**ADGRD1 (Adhesion G-protein coupled receptor D1) in Homo sapiens**

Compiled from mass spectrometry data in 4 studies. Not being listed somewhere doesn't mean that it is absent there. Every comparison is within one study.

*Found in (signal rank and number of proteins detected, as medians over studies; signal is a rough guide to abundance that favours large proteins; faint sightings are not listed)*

iPSC-derived cardiomyocytes	#6800 of 11000 (1 study)

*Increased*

10 mM FAC vs untreated [human Huh7 hepatoma cells]: 1.6-fold (n=4)
10 mM FAC with copper vs untreated [human Huh7 hepatoma cells]: 1.7-fold (n=4)

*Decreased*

term vs second trimester gestation [extracellular vesicles isolated from human amniotic fluid]: 3.5-fold (n=6)
squamous cell carcinoma vs adenocarcinoma [early-stage non-small cell lung cancer tumours]: 2.2-fold (n=32)
large cell carcinoma vs adenocarcinoma [early-stage non-small cell lung cancer tumours]: 2.4-fold (n=22)
large cell neuroendocrine carcinoma vs adenocarcinoma [early-stage non-small cell lung cancer tumours]: 1.9-fold (n=10)